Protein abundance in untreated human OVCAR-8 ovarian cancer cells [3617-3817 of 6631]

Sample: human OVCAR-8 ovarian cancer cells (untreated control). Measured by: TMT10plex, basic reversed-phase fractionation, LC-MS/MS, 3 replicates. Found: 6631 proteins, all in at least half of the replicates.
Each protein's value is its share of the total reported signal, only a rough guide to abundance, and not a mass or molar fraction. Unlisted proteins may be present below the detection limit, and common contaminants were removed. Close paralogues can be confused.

rank	symbol	description	amount (ppm)
3617	RDH11/RDH12	Retinol dehydrogenase 11	49
3618	OGFR	Opioid growth factor receptor	49
3619	YEATS4	YEATS domain-containing protein 4	49
3620	TSC1	Hamartin	49
3621	CYBA	Cytochrome b-245 light chain	49
3622	NUDT15	Nucleotide triphosphate diphosphatase NUDT15	49
3623	AGRN	Agrin	49
3624	FGF2	Fibroblast growth factor 2	49
3625	SRGAP3/SRGAP1	SLIT-ROBO Rho GTPase-activating protein 3	49
3626	DOHH	Deoxyhypusine hydroxylase	49
3627	PAXX	Protein PAXX	49
3628	FBXW11	F-box/WD repeat-containing protein 11	49
3629	TFAP2A/TFAP2C/TFAP2B/…	Transcription factor AP-2-alpha	49
3630	CHD2	Chromodomain-helicase-DNA-binding protein 2	49
3631	RER1	Protein RER1	49
3632	NPC1	NPC intracellular cholesterol transporter 1	49
3633	GPATCH1	G patch domain-containing protein 1	49
3634	ERI1	3'-5' exoribonuclease 1	49
3635	PRSS41/PRSS21	Serine protease 41	49
3636	SPATS2	Spermatogenesis-associated serine-rich protein 2	49
3637	CRYZL1	Quinone oxidoreductase-like protein 1	49
3638	ARHGAP18	Rho GTPase-activating protein 18	49
3639	MPHOSPH8	M-phase phosphoprotein 8	49
3640	TACC2	Transforming acidic coiled-coil-containing protein 2	49
3641	CWF19L2	CWF19-like protein 2	49
3642	NUDT9	ADP-ribose pyrophosphatase, mitochondrial	49
3643	SLC25A20	Mitochondrial carnitine/acylcarnitine carrier protein	49
3644	HOMER2/HOMER3	Homer protein homolog 2	48
3645	ZFPL1	Zinc finger protein-like 1	48
3646	CTH	Cystathionine gamma-lyase	48
3647	IFRD2	Interferon-related developmental regulator 2	48
3648	MCU	Calcium uniporter protein, mitochondrial	48
3649	RPL37	Large ribosomal subunit protein eL37	48
3650	HMBS	Porphobilinogen deaminase	48
3651	IGFBP3	Insulin-like growth factor-binding protein 3	48
3652	AGAP3	Arf-GAP with GTPase, ANK repeat and PH domain-containing protein 3	48
3653	ATG16L1	Autophagy-related protein 16-1	48
3654	CCNA2	Cyclin-A2	48
3655	SKP2	S-phase kinase-associated protein 2	48
3656	Q6ZSR9	Uncharacterized protein FLJ45252	48
3657	NEDD9	Enhancer of filamentation 1	48
3658	ZNF609	Zinc finger protein 609	48
3659	INPP4A	Inositol polyphosphate-4-phosphatase type I A	48
3660	GAA	Lysosomal alpha-glucosidase	48
3661	MRPL38	Large ribosomal subunit protein mL38	48
3662	INTS11	Integrator complex subunit 11	48
3663	RNF145	RING finger protein 145	48
3664	TRIM24	Transcription intermediary factor 1-alpha	48
3665	WDR37	WD repeat-containing protein 37	48
3666	MELTF	Melanotransferrin	48
3667	HNRNPH2	Heterogeneous nuclear ribonucleoprotein H2	48
3668	SETD7	Histone-lysine N-methyltransferase SETD7	48
3669	NTPCR	Cancer-related nucleoside-triphosphatase	48
3670	PPP6R2	Serine/threonine-protein phosphatase 6 regulatory subunit 2	48
3671	MAPK8	Mitogen-activated protein kinase 8	48
3672	IMP3	U3 small nucleolar ribonucleoprotein protein IMP3	48
3673	DCTD	Deoxycytidylate deaminase	48
3674	ASPM	Abnormal spindle-like microcephaly-associated protein	48
3675	FAM83G	Protein FAM83G	48
3676	GYG1	Glycogenin-1	48
3677	SNX30	Sorting nexin-30	48
3678	LRCH3	DISP complex protein LRCH3	48
3679	MED15	Mediator of RNA polymerase II transcription subunit 15	47
3680	PFDN1	Prefoldin subunit 1	47
3681	AKT3	RAC-gamma serine/threonine-protein kinase	47
3682	TMT1B	Thiol S-methyltransferase TMT1B	47
3683	RPL7L1	Ribosomal protein uL30-like	47
3684	PIK3C3	Phosphatidylinositol 3-kinase catalytic subunit type 3	47
3685	ABL2	Tyrosine-protein kinase ABL2	47
3686	POLR1F	DNA-directed RNA polymerase I subunit RPA43	47
3687	MRPS10	Small ribosomal subunit protein uS10m	47
3688	NTHL1	Endonuclease III-like protein 1	47
3689	MAPRE3	Microtubule-associated protein RP/EB family member 3	47
3690	SERINC1	Serine incorporator 1	47
3691	WDR76	WD repeat-containing protein 76	47
3692	PIK3R1	Phosphatidylinositol 3-kinase regulatory subunit alpha	47
3693	ARHGEF17	Rho guanine nucleotide exchange factor 17	47
3694	MACROD1	ADP-ribose glycohydrolase MACROD1	47
3695	CCDC51	Mitochondrial potassium channel	47
3696	STRN4	Striatin-4	47
3697	MRPL10	Large ribosomal subunit protein uL10m	47
3698	HMGN4	High mobility group nucleosome-binding domain-containing protein 4	47
3699	NET1	Neuroepithelial cell-transforming gene 1 protein	47
3700	GDAP1	Ganglioside-induced differentiation-associated protein 1	47
3701	UBR1	E3 ubiquitin-protein ligase UBR1	47
3702	MT-CO2	Cytochrome c oxidase subunit 2	47
3703	ANAPC2	Anaphase-promoting complex subunit 2	47
3704	MRPS15	Small ribosomal subunit protein uS15m	47
3705	FIBP	Acidic fibroblast growth factor intracellular-binding protein	47
3706	NOPCHAP1	NOP protein chaperone 1	47
3707	SQOR	Sulfide:quinone oxidoreductase, mitochondrial	47
3708	UIMC1	BRCA1-A complex subunit RAP80	47
3709	MAP2K4	Dual specificity mitogen-activated protein kinase kinase 4	47
3710	LAMTOR1	Ragulator complex protein LAMTOR1	47
3711	PPIL3	Peptidyl-prolyl cis-trans isomerase-like 3	47
3712	MTCH1	Mitochondrial carrier homolog 1	47
3713	SMYD5	Protein-lysine N-trimethyltransferase SMYD5	47
3714	MED4	Mediator of RNA polymerase II transcription subunit 4	47
3715	RAB3A	Ras-related protein Rab-3A	47
3716	WNK4	Serine/threonine-protein kinase WNK4	47
3717	ABI3	ABI gene family member 3	47
3718	SLX9	Ribosome biogenesis protein SLX9 homolog	47
3719	SNX15	Sorting nexin-15	47
3720	VANGL1	Vang-like protein 1	47
3721	C11orf98	Uncharacterized protein C11orf98	47
3722	TRIM65	E3 ubiquitin-protein ligase TRIM65	47
3723	PDRG1	p53 and DNA damage-regulated protein 1	46
3724	SLC39A14	Metal cation symporter ZIP14	46
3725	PTRH2	Peptidyl-tRNA hydrolase 2, mitochondrial	46
3726	SETX	Probable helicase senataxin	46
3727	RPL29	Large ribosomal subunit protein eL29	46
3728	TTN	Titin	46
3729	LIMD2	LIM domain-containing protein 2	46
3730	SCIN	Scinderin	46
3731	NCLN	BOS complex subunit NCLN	46
3732	CYBC1	Cytochrome b-245 chaperone 1	46
3733	CHD6	Chromodomain-helicase-DNA-binding protein 6	46
3734	R3HCC1	R3H and coiled-coil domain-containing protein 1	46
3735	TOLLIP	Toll-interacting protein	46
3736	ASRGL1	Isoaspartyl peptidase/L-asparaginase	46
3737	COG5	Conserved oligomeric Golgi complex subunit 5	46
3738	YIPF3	Protein YIPF3	46
3739	CRLF3	Cytokine receptor-like factor 3	46
3740	RAB3B	Ras-related protein Rab-3B	46
3741	RASA1	Ras GTPase-activating protein 1	46
3742	BCL9L	B-cell CLL/lymphoma 9-like protein	46
3743	NPAT	Protein NPAT	46
3744	CDK5RAP1	Mitochondrial tRNA methylthiotransferase CDK5RAP1	46
3745	GOLPH3	Golgi phosphoprotein 3	46
3746	SORT1	Sortilin	46
3747	ATF1	Cyclic AMP-dependent transcription factor ATF-1	46
3748	RCOR1	REST corepressor 1	46
3749	HIF1AN	Hypoxia-inducible factor 1-alpha inhibitor	46
3750	SNRPG/SNRPGP15	Small nuclear ribonucleoprotein G	46
3751	TOPBP1	DNA topoisomerase 2-binding protein 1	46
3752	GORASP2	Golgi reassembly-stacking protein 2	46
3753	UPF3B	Regulator of nonsense transcripts 3B	46
3754	PEA15	Astrocytic phosphoprotein PEA-15	46
3755	EXT1	Exostosin-1	46
3756	EDRF1	Erythroid differentiation-related factor 1	46
3757	COL6A1	Collagen alpha-1(VI) chain	46
3758	P3H4	Endoplasmic reticulum protein SC65	46
3759	DNAJC6	Auxilin	46
3760	MAPK4/MAPK3	Mitogen-activated protein kinase 4	46
3761	RASAL3/DAB2IP/SYNGAP1	RAS protein activator like-3	46
3762	GHITM	Growth hormone-inducible transmembrane protein	46
3763	AHDC1	Transcription factor Gibbin	46
3764	VAMP7	Vesicle-associated membrane protein 7	46
3765	GRAMD2B	GRAM domain-containing protein 2B	46
3766	PHLDB1	Pleckstrin homology-like domain family B member 1	46
3767	TPRKB	EKC/KEOPS complex subunit TPRKB	46
3768	PKHD1L1/CEMIP2	Fibrocystin-L	46
3769	REPS1	RalBP1-associated Eps domain-containing protein 1	45
3770	SCHIP1/IQCJ-SCHIP1	Schwannomin-interacting protein 1	45
3771	PRMT7	Protein arginine N-methyltransferase 7	45
3772	PHLDB2	Pleckstrin homology-like domain family B member 2	45
3773	POLD2	DNA polymerase delta subunit 2	45
3774	NME4	Nucleoside diphosphate kinase, mitochondrial	45
3775	TP53I3	Quinone oxidoreductase PIG3	45
3776	ERI3	ERI1 exoribonuclease 3	45
3777	CPSF4/CPSF4L	Cleavage and polyadenylation specificity factor subunit 4	45
3778	OTUD7B/OTUD7A	OTU domain-containing protein 7B	45
3779	HIP1	Huntingtin-interacting protein 1	45
3780	SEPTIN6	Septin-6	45
3781	ARF5	ADP-ribosylation factor 5	45
3782	SPEN	Msx2-interacting protein	45
3783	PCYT2	Ethanolamine-phosphate cytidylyltransferase	45
3784	MMACHC	Cyanocobalamin reductase / alkylcobalamin dealkylase	45
3785	DHTKD1	2-oxoadipate dehydrogenase complex component E1	45
3786	PTDSS1	Phosphatidylserine synthase 1	45
3787	AFTPH	Aftiphilin	45
3788	SEMA3C	Semaphorin-3C	45
3789	CDC37L1	Hsp90 co-chaperone Cdc37-like 1	45
3790	CRABP2	Cellular retinoic acid-binding protein 2	45
3791	DERL2	Derlin-2	45
3792	PLEK2	Pleckstrin-2	45
3793	SMYD3	Histone-lysine N-methyltransferase SMYD3	45
3794	TSSC4	U5 small nuclear ribonucleoprotein TSSC4	45
3795	SNX27/CYTIP	Sorting nexin-27	45
3796	RPS27	Small ribosomal subunit protein eS27	45
3797	VEZF1	Vascular endothelial zinc finger 1	45
3798	SLC25A15	Mitochondrial ornithine transporter 1	45
3799	DOCK9	Dedicator of cytokinesis protein 9	45
3800	S100A6	Protein S100-A6	45
3801	BLTP3A	Bridge-like lipid transfer protein family member 3A	45
3802	LTN1	E3 ubiquitin-protein ligase listerin	45
3803	DPH2	2-(3-amino-3-carboxypropyl)histidine synthase subunit 2	45
3804	SPATA20	Spermatogenesis-associated protein 20	44
3805	SCAMP3	Secretory carrier-associated membrane protein 3	44
3806	TM9SF1	Transmembrane 9 superfamily member 1	44
3807	NDUFB9	NADH dehydrogenase [ubiquinone] 1 beta subcomplex subunit 9	44
3808	CABIN1	Calcineurin-binding protein cabin-1	44
3809	COA6	Cytochrome c oxidase assembly factor 6 homolog	44
3810	PUS7L	Pseudouridylate synthase PUS7L	44
3811	KYAT1	Kynurenine--oxoglutarate transaminase 1	44
3812	SDC4	Syndecan-4	44
3813	STXBP6	Syntaxin-binding protein 6	44
3814	RAPGEF2	Rap guanine nucleotide exchange factor 2	44
3815	ZCCHC9	Zinc finger CCHC domain-containing protein 9	44
3816	SACS	Sacsin	44
3817	PPHLN1	Periphilin-1	44